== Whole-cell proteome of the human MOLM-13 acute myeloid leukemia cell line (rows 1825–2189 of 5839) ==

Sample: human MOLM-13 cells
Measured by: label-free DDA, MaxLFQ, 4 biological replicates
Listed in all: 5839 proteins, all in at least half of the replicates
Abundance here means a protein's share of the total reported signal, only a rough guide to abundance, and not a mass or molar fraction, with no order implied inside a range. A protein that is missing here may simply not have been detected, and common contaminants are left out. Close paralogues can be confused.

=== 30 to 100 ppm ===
L-aminoadipate-semialdehyde dehydrogenase-phosphopantetheinyl transferase (AASDHPPT) [Q9NRN7]; ATP-binding cassette sub-family D member 3 (ABCD3) [P28288]; Lysophosphatidylserine lipase ABHD12 (ABHD12) [Q8N2K0]; Abl interactor 1 (ABI1) [Q8IZP0]; 3-ketoacyl-CoA thiolase, peroxisomal (ACAA1) [P09110]; Acyl-coenzyme A thioesterase 13 (ACOT13) [Q9NPJ3]; Cytosolic acyl coenzyme A thioester hydrolase (ACOT7) [O00154]; Peroxisomal acyl-coenzyme A oxidase 1 (ACOX1) [Q15067]; Alpha-centractin (ACTR1A) [P61163]; Adenosine deaminase (ADA) [P00813]; Disintegrin and metalloproteinase domain-containing protein 10 (ADAM10) [O14672]; Acireductone dioxygenase (ADI1) [Q9BV57].
Adipose-secreted signaling protein (ADISSP) [Q9GZN8]; Acylglycerol kinase, mitochondrial (AGK) [Q53H12]; Glycogen debranching enzyme (AGL) [P35573]; Protein argonaute-2 (AGO2) [Q9UKV8]; 1-acyl-sn-glycerol-3-phosphate acyltransferase epsilon (AGPAT5) [Q9NUQ2]; S-adenosylhomocysteine hydrolase-like protein 1 (AHCYL1) [O43865]; A-kinase anchor protein 8 (AKAP8) [O43823]; Delta-1-pyrroline-5-carboxylate dehydrogenase, mitochondrial (ALDH4A1) [P30038]; Serine/threonine-protein phosphatase 6 regulatory ankyrin repeat subunit B (ANKRD44) [Q8N8A2]; Arf-GAP with Rho-GAP domain, ANK repeat and PH domain-containing protein 1 (ARAP1) [Q96P48]; ADP-ribosylation factor 6 (ARF6) [P62330]; Rho guanine nucleotide exchange factor 18 (ARHGEF18) [Q6ZSZ5].
Rho guanine nucleotide exchange factor 7 (ARHGEF7) [Q14155]; AT-rich interactive domain-containing protein 2 (ARID2) [Q68CP9]; AT-rich interactive domain-containing protein 3A (ARID3A) [Q99856]; PRA1 family protein 3 (ARL6IP5) [O75915]; Armadillo repeat-containing protein 6 (ARMC6) [Q6NXE6]; Set1/Ash2 histone methyltransferase complex subunit ASH2 (ASH2L) [Q9UBL3]; Probable bifunctional dTTP/UTP pyrophosphatase/methyltransferase protein (ASMTL) [O95671]; Aspartyl/asparaginyl beta-hydroxylase (ASPH) [Q12797]; Outer mitochondrial transmembrane helix translocase (ATAD1) [Q8NBU5]; V-type proton ATPase subunit G 1 (ATP6V1G1) [O75348]; Bromodomain adjacent to zinc finger domain protein 1A (BAZ1A) [Q9NRL2]; Branched-chain-amino-acid aminotransferase, mitochondrial (BCAT2) [O15382].
Protein bicaudal D homolog 2 (BICD2) [Q8TD16]; Dual E2 ubiquitin-conjugating enzyme/E3 ubiquitin-protein ligase BIRC6 (BIRC6) [Q9NR09]; Biorientation of chromosomes in cell division protein 1-like 1 (BOD1L1) [Q8NFC6]; Integrator complex assembly factor BRAT1 (BRAT1) [Q6PJG6]; BRO1 domain-containing protein BROX (BROX) [Q5VW32]; TATA-binding protein-associated factor 172 (BTAF1) [O14981]; UPF0598 protein C8orf82 (C8orf82) [Q6P1X6]; Splicing factor C9orf78 (C9orf78) [Q9NZ63]; Calpain-2 catalytic subunit (CAPN2) [P17655]; Histone-arginine methyltransferase CARM1 (CARM1) [Q86X55]; Probable cysteine--tRNA ligase, mitochondrial (CARS2) [Q9HA77]; Core-binding factor subunit beta (CBFB) [Q13951].
Coiled-coil domain-containing protein 22 (CCDC22) [O60826]; Coiled-coil domain-containing protein 25 (CCDC25) [Q86WR0]; Coiled-coil domain-containing protein 6 (CCDC6) [Q16204]; CD63 antigen (CD63) [P08962]; Cyclin-dependent kinase 12 (CDK12) [Q9NYV4]; CDKN2A-interacting protein (CDKN2AIP) [Q9NXV6]; Cyclin-dependent kinase 4 inhibitor C (CDKN2C) [P42773]; Chromodomain-helicase-DNA-binding protein 1-like (CHD1L) [Q86WJ1]; Cold-inducible RNA-binding protein (CIRBP) [Q14011]; CDGSH iron-sulfur domain-containing protein 2 (CISD2) [Q8N5K1]; Mitochondrial disaggregase (CLPB) [Q9H078]; COP9 signalosome complex subunit 5 (COPS5) [Q92905].
Cytochrome c oxidase copper chaperone (COX17) [Q14061]; Crooked neck-like protein 1 (CRNKL1) [Q9BZJ0]; Quinone oxidoreductase (CRYZ) [Q08257]; Casein kinase II subunit alpha' (CSNK2A2) [P19784]; Cleavage stimulation factor subunit 1 (CSTF1) [Q05048]; Cleavage stimulation factor subunit 2 (CSTF2) [P33240]; Beta-catenin-like protein 1 (CTNNBL1) [Q8WYA6]; RNA polymerase-associated protein CTR9 homolog (CTR9) [Q6PD62]; Lysosomal protective protein (CTSA) [P10619]; Protein CutA (CUTA) [O60888]; Pre-mRNA-splicing factor CWC22 homolog (CWC22) [Q9HCG8]; CXXC motif containing zinc binding protein (CZIB) [Q9NWV4].
Dolichyl-diphosphooligosaccharide--protein glycosyltransferase subunit DAD1 (DAD1) [P61803]; Death-associated protein 1 (DAP) [P51397]; Small ribosomal subunit protein mS29 (DAP3) [P51398]; Drebrin (DBN1) [Q16643]; DDB1- and CUL4-associated factor 13 (DCAF13) [Q9NV06]; L-xylulose reductase (DCXR) [Q7Z4W1]; Probable ATP-dependent RNA helicase DDX47 (DDX47) [Q9H0S4]; ATP-dependent RNA helicase DDX50 (DDX50) [Q9BQ39]; ATP-dependent RNA helicase DDX54 (DDX54) [Q8TDD1]; Deoxyribose-phosphate aldolase (DERA) [Q9Y315]; DNA fragmentation factor subunit alpha (DFFA) [O00273]; Delta(24)-sterol reductase (DHCR24) [Q15392].
Dynein axonemal assembly factor 5 (DNAAF5) [Q86Y56]; DnaJ homolog subfamily A member 3, mitochondrial (DNAJA3) [Q96EY1]; Dedicator of cytokinesis protein 11 (DOCK11) [Q5JSL3]; Deoxyhypusine hydroxylase (DOHH) [Q9BU89]; Docking protein 2 (DOK2) [O60496]; Zinc finger protein ubi-d4 (DPF2) [Q92785]; tRNA-dihydrouridine(47) synthase [NAD(P)(+)]-like (DUS3L) [Q96G46]; Dynein light chain 1, cytoplasmic (DYNLL1) [P63167]; Transmembrane 9 superfamily member (E9PSI1); Translation initiation factor eIF2B subunit beta (EIF2B2) [P49770]; Translation initiation factor eIF2B subunit gamma (EIF2B3) [Q9NR50]; ETS-related transcription factor Elf-1 (ELF1) [P32519].
Ribosomal RNA small subunit methyltransferase NEP1 (EMG1) [Q92979]; Epithelial membrane protein 3 (EMP3) [P54852]; Protein 4.1 (EPB41) [P11171]; Epidermal growth factor receptor substrate 15 (EPS15) [P42566]; Endoplasmic reticulum metallopeptidase 1 (ERMP1) [Q7Z2K6]; Transcription factor ETV6 (ETV6) [P41212]; Exocyst complex component 5 (EXOC5) [O00471]; Acyl-CoA 6-desaturase (FADS2) [O95864]; Protein FAM114A2 (FAM114A2) [Q9NRY5]; NADPH:adrenodoxin oxidoreductase, mitochondrial (FDXR) [P22570]; Pre-mRNA 3'-end-processing factor FIP1 (FIP1L1) [Q6UN15]; FK506-binding protein 15 (FKBP15) [Q5T1M5].
Peptidyl-prolyl cis-trans isomerase FKBP8 (FKBP8) [Q14318]; Protein farnesyltransferase/geranylgeranyltransferase type-1 subunit alpha (FNTA) [P49354]; Protein furry homolog-like (FRYL) [O94915]; Glutaryl-CoA dehydrogenase, mitochondrial (GCDH) [Q92947]; Gem-associated protein 4 (GEMIN4) [P57678]; DNA replication complex GINS protein PSF3 (GINS3) [Q9BRX5]; Alpha-galactosidase A (GLA) [P06280]; Beta-galactosidase (GLB1) [P16278]; Ganglioside GM2 activator (GM2A) [P17900]; Guanine nucleotide-binding protein subunit alpha-13 (GNA13) [Q14344]; Guanine nucleotide-binding protein G(i) subunit alpha-3 (GNAI3) [P08754]; Guanine nucleotide-binding protein G(s) subunit alpha isoforms short (GNAS) [P63092].
Guanine nucleotide-binding protein-like 1 (GNL1) [P36915]; Golgin subfamily A member 2 (GOLGA2) [Q08379]; Golgin subfamily A member 3 (GOLGA3) [Q08378]; Golgin subfamily A member 8R (GOLGA8R) [I6L899]; Golgi phosphoprotein 3 (GOLPH3) [Q9H4A6]; Glycerol-3-phosphate dehydrogenase 1-like protein (GPD1L) [Q8N335]; COP9 signalosome complex subunit 1 (GPS1) [Q13098]; GRIP1-associated protein 1 (GRIPAP1) [Q4V328]; G-rich sequence factor 1 (GRSF1) [Q12849]; General transcription factor IIF subunit 1 (GTF2F1) [P35269]; General transcription factor 3C polypeptide 1 (GTF3C1) [Q12789]; Beta-glucuronidase (GUSB) [P08236].
Glutamyl-tRNA(Gln) amidotransferase subunit C, mitochondrial (H0YIV9); Histone H1.10 (H1-10) [Q92522]; Probable E3 ubiquitin-protein ligase HERC4 (HERC4) [Q5GLZ8]; Hepatocyte growth factor-regulated tyrosine kinase substrate (HGS) [O14964]; Non-histone chromosomal protein HMG-17 (HMGN2) [P05204]; Homer protein homolog 3 (HOMER3) [Q9NSC5]; Hematopoietic SH2 domain-containing protein (HSH2D) [Q96JZ2]; Heat shock 70 kDa protein 14 (HSPA14) [Q0VDF9]; Insulin-like growth factor 2 mRNA-binding protein 3 (IGF2BP3) [O00425]; Inhibitor of nuclear factor kappa-B kinase-interacting protein (IKBIP) [Q70UQ0]; 2-hydroxyacyl-CoA lyase 2 (ILVBL) [A1L0T0]; Integrator complex subunit 1 (INTS1) [Q8N201].
Integrator complex subunit 3 (INTS3) [Q68E01]; Importin-11 (IPO11) [Q9UI26]; Interleukin-1 receptor-associated kinase 3 (IRAK3) [Q9Y616]; Interferon regulatory factor 2-binding protein 1 (IRF2BP1) [Q8IU81]; Ubiquitin-like protein ISG15 (ISG15) [P05161]; Interferon-stimulated 20 kDa exonuclease-like 2 (ISG20L2) [Q9H9L3]; Kinesin-like protein KIF2A (KIF2A) [O00139]; Kinesin-like protein KIF2C (KIF2C) [Q99661]; Kinesin-like protein KIFC1 (KIFC1) [Q9BW19]; Protein KRI1 homolog (KRI1) [Q8N9T8]; KRR1 small subunit processome component homolog (KRR1) [Q13601]; Leukocyte-associated immunoglobulin-like receptor 1 (LAIR1) [Q6GTX8].
Ragulator complex protein LAMTOR5 (LAMTOR5) [O43504]; La-related protein 4B (LARP4B) [Q92615]; La-related protein 7 (LARP7) [Q4G0J3]; Linker for activation of T-cells family member 2 (LAT2) [Q9GZY6]; Lymphocyte cytosolic protein 2 (LCP2) [Q13094]; Galectin-3 (LGALS3) [P17931]; Leucyl-cystinyl aminopeptidase (LNPEP) [Q9UIQ6]; Lipopolysaccharide-responsive and beige-like anchor protein (LRBA) [P50851]; U6 snRNA-associated Sm-like protein LSm3 (LSM3) [P62310]; E3 ubiquitin-protein ligase listerin (LTN1) [O94822]; Lymphocyte antigen 75 (LY75) [O60449]; Dual specificity mitogen-activated protein kinase kinase 1 (MAP2K1) [Q02750].
MAP kinase-activated protein kinase 2 (MAPKAPK2) [P49137]; Methyl-CpG-binding domain protein 3 (MBD3) [O95983]; Methylcrotonoyl-CoA carboxylase subunit alpha, mitochondrial (MCCC1) [Q96RQ3]; Malignant T-cell-amplified sequence 1 (MCTS1) [Q9ULC4]; Myocyte-specific enhancer factor 2D (MEF2D) [Q14814]; 7SK snRNA methylphosphate capping enzyme (MEPCE) [Q7L2J0]; Melanoma inhibitory activity protein 2 (MIA2) [Q96PC5]; Mitochondrial intermediate peptidase (MIPEP) [Q99797]; Mixed lineage kinase domain-like protein (MLKL) [Q8NB16]; Corrinoid adenosyltransferase MMAB (MMAB) [Q96EY8]; Myeloid cell nuclear differentiation antigen (MNDA) [P41218]; MOB kinase activator 1A (MOB1A) [Q9H8S9].
MORC family CW-type zinc finger protein 3 (MORC3) [Q14149]; C-type mannose receptor 2 (MRC2) [Q9UBG0]; Large ribosomal subunit protein uL1m (MRPL1) [Q9BYD6]; Large ribosomal subunit protein mL38 (MRPL38) [Q96DV4]; Small ribosomal subunit protein uS2m (MRPS2) [Q9Y399]; Small ribosomal subunit protein mS27 (MRPS27) [Q92552]; Phosphatidylinositol-3,5-bisphosphate 3-phosphatase MTMR6 (MTMR6) [Q9Y217]; Serine/threonine-protein kinase mTOR (MTOR) [P42345]; Metaxin-2 (MTX2) [O75431]; Major vault protein (MVP) [Q14764]; Nicotinate phosphoribosyltransferase (NAPRT) [Q6XQN6]; Nibrin (NBN) [O60934].
Nicastrin (NCSTN) [Q92542]; Nuclear distribution protein nudE homolog 1 (NDE1) [Q9NXR1]; NADH dehydrogenase [ubiquinone] 1 beta subcomplex subunit 11, mitochondrial (NDUFB11) [Q9NX14]; NADH dehydrogenase [ubiquinone] 1 beta subcomplex subunit 7 (NDUFB7) [P17568]; NADH dehydrogenase [ubiquinone] 1 subunit C2 (NDUFC2/NDUFC2-KCTD14) [O95298]; NADH dehydrogenase [ubiquinone] iron-sulfur protein 5 (NDUFS5) [O43920]; NADH dehydrogenase [ubiquinone] iron-sulfur protein 8, mitochondrial (NDUFS8) [O00217]; Cysteine desulfurase (NFS1) [Q9Y697]; H/ACA ribonucleoprotein complex subunit 2 (NHP2) [Q9NX24]; MKI67 FHA domain-interacting nucleolar phosphoprotein (NIFK) [Q9BYG3]; Protein NipSnap homolog 2 (NIPSNAP2) [O75323]; Nucleolar complex protein 4 homolog (NOC4L) [Q9BVI4].
Nuclear protein localization protein 4 homolog (NPLOC4) [Q8TAT6]; 5'-nucleotidase domain-containing protein 1 (NT5DC1) [Q5TFE4]; Cytosolic Fe-S cluster assembly factor NUBP2 (NUBP2) [Q9Y5Y2]; Nucleobindin-1 (NUCB1) [Q02818]; Nucleoporin NUP188 (NUP188) [Q5SRE5]; Nucleoporin NUP35 (NUP35) [Q8NFH5]; Nucleoporin Nup43 (NUP43) [Q8NFH3]; Nucleoporin p58/p45 (NUP58) [Q9BVL2]; Nuclear RNA export factor 1 (NXF1) [Q9UBU9]; Deubiquitinase OTUD6B (OTUD6B) [Q8N6M0]; Oxidation resistance protein 1 (OXR1) [Q8N573]; RNA polymerase II-associated factor 1 homolog (PAF1) [Q8N7H5].
Poly(A)-specific ribonuclease PARN (PARN) [O95453]; Pyruvate carboxylase, mitochondrial (PC) [P11498]; 2',5'-phosphodiesterase 12 (PDE12) [Q6L8Q7]; Pyruvate dehydrogenase protein X component, mitochondrial (PDHX) [O00330]; Protein disulfide-isomerase A5 (PDIA5) [Q14554]; Pyridoxal-dependent decarboxylase domain-containing protein 1 (PDXDC1) [Q6P996]; Astrocytic phosphoprotein PEA-15 (PEA15) [Q15121]; Peroxisomal membrane protein PEX14 (PEX14) [O75381]; Phosphoacetylglucosamine mutase (PGM3) [O95394]; Glycerol-3-phosphate phosphatase (PGP) [A6NDG6]; Membrane-associated progesterone receptor component 1 (PGRMC1) [O00264]; Membrane-associated progesterone receptor component 2 (PGRMC2) [O15173].
PHD finger protein 3 (PHF3) [Q92576]; GPI-anchor transamidase component PIGS (PIGS) [Q96S52]; Phosphatidylinositol 5-phosphate 4-kinase type-2 alpha (PIP4K2A) [P48426]; Phosphomevalonate kinase (PMVK) [Q15126]; Pyridoxine-5'-phosphate oxidase (PNPO) [Q9NVS9]; DNA polymerase delta subunit 2 (POLD2) [P49005]; DNA-directed RNA polymerase I subunit RPA2 (POLR1B) [Q9H9Y6]; DNA-directed RNA polymerase II subunit RPB3 (POLR2C) [P19387]; DNA-directed RNA polymerases I, II, and III subunit RPABC1 (POLR2E) [P19388]; DNA-directed RNA polymerases I, II, and III subunit RPABC3 (POLR2H) [P52434]; Amidophosphoribosyltransferase (PPAT) [Q06203]; Peptidyl-prolyl cis-trans isomerase E (PPIE) [Q9UNP9].
Peptidyl-prolyl cis-trans isomerase G (PPIG) [Q13427]; Peptidyl-prolyl cis-trans isomerase H (PPIH) [O43447]; Peptidyl-prolyl cis-trans isomerase-like 1 (PPIL1) [Q9Y3C6]; Inositol hexakisphosphate and diphosphoinositol-pentakisphosphate kinase 2 (PPIP5K2) [O43314]; Protein phosphatase 1A (PPM1A) [P35813]; Serine/threonine-protein phosphatase 1 regulatory subunit 10 (PPP1R10) [Q96QC0]; Nuclear inhibitor of protein phosphatase 1 (PPP1R8) [Q12972]; Neurabin-2 (PPP1R9B) [Q96SB3]; Serine/threonine-protein phosphatase 2A 56 kDa regulatory subunit delta isoform (PPP2R5D) [Q14738]; Serine/threonine-protein phosphatase 4 regulatory subunit 3A (PPP4R3A) [Q6IN85]; Serine/threonine-protein phosphatase 6 catalytic subunit (PPP6C) [O00743]; Ribose-phosphate pyrophosphokinase 2 (PRPS2) [P11908].
Phosphoribosyl pyrophosphate synthase-associated protein 2 (PRPSAP2) [O60256]; Protein PRRC2A (PRRC2A) [P48634]; N-acetyltaurine hydrolase (PTER) [Q96BW5]; Prostaglandin E synthase 2 (PTGES2) [Q9H7Z7]; Serine/threonine-protein phosphatase 2A activator (PTPA) [Q15257]; Tyrosine-protein phosphatase non-receptor type 12 (PTPN12) [Q05209]; Receptor-type tyrosine-protein phosphatase eta (PTPRJ) [Q12913]; Pseudouridylate synthase 7 homolog (PUS7) [Q96PZ0]; Periodic tryptophan protein 1 homolog (PWP1) [Q13610]; PX domain-containing protein kinase-like protein (PXK) [Q7Z7A4]; Pyrroline-5-carboxylate reductase 2 (PYCR2) [Q96C36]; Ras-related protein Rab-18 (RAB18) [Q9NP72].
Ras-related protein Rab-3D (RAB3D) [O95716]; Ras-related protein Rab-44 (RAB44) [Q7Z6P3]; Ras-related protein Rab-5B (RAB5B) [P61020]; Geranylgeranyl transferase type-2 subunit alpha (RABGGTA) [Q92696]; Ras-related C3 botulinum toxin substrate 1 (RAC1) [P63000]; Ras GTPase-activating protein 3 (RASA3) [Q14644]; RAS guanyl-releasing protein 2 (RASGRP2) [Q7LDG7]; E3 ubiquitin-protein ligase RBBP6 (RBBP6) [Q7Z6E9]; RNA-binding protein 12B (RBM12B) [Q8IXT5]; RNA-binding protein 27 (RBM27) [Q9P2N5]; REST corepressor 1 (RCOR1) [Q9UKL0]; Receptor expression-enhancing protein 5 (REEP5) [Q00765].
RELA protein (RELA) [Q2TAM5]; RalBP1-associated Eps domain-containing protein 1 (REPS1) [Q96D71]; Replication factor C subunit 1 (RFC1) [P35251]; Regulator of microtubule dynamics protein 1 (RMDN1) [Q96DB5]; RNA polymerase II-associated protein 3 (RPAP3) [Q9H6T3]; Ribulose-phosphate 3-epimerase (RPE) [Q96AT9]; Ribosome production factor 2 homolog (RPF2) [Q9H7B2]; Ribosomal protein L37a (RPL37A) [M0R2L6]; Ribosomal protein uL30-like (RPL7L1) [Q6DKI1]; Regulation of nuclear pre-mRNA domain-containing protein 1B (RPRD1B) [Q9NQG5]; Ribosomal protein S6 kinase alpha-3 (RPS6KA3) [P51812]; Ribonucleoside-diphosphate reductase subunit M2 (RRM2) [P31350].
U3 small nucleolar RNA-interacting protein 2 (RRP9) [O43818]; RNA polymerase-associated protein RTF1 homolog (RTF1) [Q92541]; Rotatin (RTTN) [Q86VV8]; Protein SCAF11 (SCAF11) [Q99590]; Secretory carrier-associated membrane protein 1 (SCAMP1) [O15126]; N-terminal kinase-like protein (SCYL1) [Q96KG9]; Protein sel-1 homolog 1 (SEL1L) [Q9UBV2]; Selenide, water dikinase 1 (SEPHS1) [P49903]; Endophilin-B1 (SH3GLB1) [Q9Y371]; Monocarboxylate transporter 1 (SLC16A1) [P53985]; Mitochondrial 2-oxoglutarate/malate carrier protein (SLC25A11) [Q02978]; SWI/SNF-related matrix-associated actin-dependent regulator of chromatin subfamily A member 2 (SMARCA2) [P51531].
Sphingomyelin phosphodiesterase 4 (SMPD4) [Q9NXE4]; Synaptosomal-associated protein 23 (SNAP23) [O00161]; Small nuclear ribonucleoprotein F (SNRPF) [P62306]; Sorting nexin-27 (SNX27) [Q96L92]; Sorting nexin-6 (SNX6) [Q9UNH7]; Signal peptidase complex subunit 3 (SPCS3) [P61009]; Serine palmitoyltransferase 1 (SPTLC1) [O15269]; Serglycin (SRGN) [P10124]; Translocon-associated protein subunit gamma (SSR3) [Q9UNL2]; Double-stranded RNA-binding protein Staufen homolog 2 (STAU2) [Q9NUL3]; Striatin (STRN) [O43815]; Syntaxin-4 (STX4) [Q12846].
Syntaxin-binding protein 3 (STXBP3) [O00186]; Inactive C-alpha-formylglycine-generating enzyme 2 (SUMF2) [Q8NBJ7]; tRNA (guanosine(18)-2'-O)-methyltransferase TARBP1 (TARBP1) [Q13395]; Transducin beta-like protein 2 (TBL2) [Q9Y4P3]; Tudor domain-containing protein 7 (TDRD7) [Q8NHU6]; Testin (TES) [Q9UGI8]; THO complex subunit 3 (THOC3) [Q96J01]; Mitochondrial import inner membrane translocase subunit Tim8 B (TIMM8B) [Q9Y5J9]; Mitochondrial import inner membrane translocase subunit Tim9 (TIMM9) [Q9Y5J7]; TIP41-like protein (TIPRL) [O75663]; Translation machinery-associated protein 7 (TMA7) [Q9Y2S6]; Transmembrane emp24 domain-containing protein 7 (TMED7/TICAM2) [Q9Y3B3].
Transmembrane protein 214 (TMEM214) [Q6NUQ4]; Tumor necrosis factor alpha-induced protein 8 (TNFAIP8) [O95379]; Transportin-2 (TNPO2) [O14787]; Mitochondrial import receptor subunit TOM22 homolog (TOMM22) [Q9NS69]; Tonsoku-like protein (TONSL) [Q96HA7]; TRAF3-interacting JNK-activating modulator (TRAF3IP3) [Q9Y228]; E3 ubiquitin-protein ligase TRIP12 (TRIP12) [Q14669]; Telomerase RNA component interacting RNase (TRIR) [Q9BQ61]; tRNA (adenine(58)-N(1))-methyltransferase non-catalytic subunit TRM6 (TRMT6) [Q9UJA5]; Tumor susceptibility gene 101 protein (TSG101) [Q99816]; Pre-rRNA-processing protein TSR1 homolog (TSR1) [Q2NL82]; Gamma-tubulin complex component 3 (TUBGCP3) [Q96CW5].
Alpha-taxilin (TXLNA) [P40222]; Thioredoxin, mitochondrial (TXN2) [Q99757]; Thioredoxin reductase 2, mitochondrial (TXNRD2) [Q9NNW7]; Ubiquitin-like modifier-activating enzyme 5 (UBA5) [Q9GZZ9]; (E3-independent) E2 ubiquitin-conjugating enzyme (UBE2O) [Q9C0C9]; Ubiquitin-protein ligase E3A (UBE3A) [Q05086]; Ubiquilin-4 (UBQLN4) [Q9NRR5]; Regulator of nonsense transcripts 2 (UPF2) [Q9HAU5]; Nucleolar pre-ribosomal-associated protein 1 (URB1) [O60287]; U3 small nucleolar RNA-associated protein 6 homolog (UTP6) [Q9NYH9]; Protein virilizer homolog (VIRMA) [Q69YN4]; Vacuolar protein-sorting-associated protein 25 (VPS25) [Q9BRG1].
Vacuolar protein sorting-associated protein 26B (VPS26B) [Q4G0F5]; Vacuolar protein sorting-associated protein 52 homolog (VPS52) [Q8N1B4]; WASH complex subunit 2A (WASHC2A) [Q641Q2]; WASH complex subunit 4 (WASHC4) [Q2M389]; WD repeat and FYVE domain-containing protein 1 (WDFY1) [Q8IWB7]; WD repeat- and FYVE domain-containing protein 4 (WDFY4) [Q6ZS81]; WD repeat and HMG-box DNA-binding protein 1 (WDHD1) [O75717]; WD repeat-containing protein 26 (WDR26) [Q9H7D7]; WD repeat-containing protein 3 (WDR3) [Q9UNX4]; pre-mRNA 3' end processing protein WDR33 (WDR33) [Q9C0J8]; Y-box-binding protein 3 (YBX3) [P16989]; Synaptobrevin homolog YKT6 (YKT6) [O15498].
YTH domain-containing family protein 2 (YTHDF2) [Q9Y5A9]; Zinc finger CCCH domain-containing protein 4 (ZC3H4) [Q9UPT8]; Zinc finger MYM-type protein 3 (ZMYM3) [Q14202]; Zinc finger protein ZPR1 (ZPR1) [O75312]; Centromere/kinetochore protein zw10 homolog (ZW10) [O43264].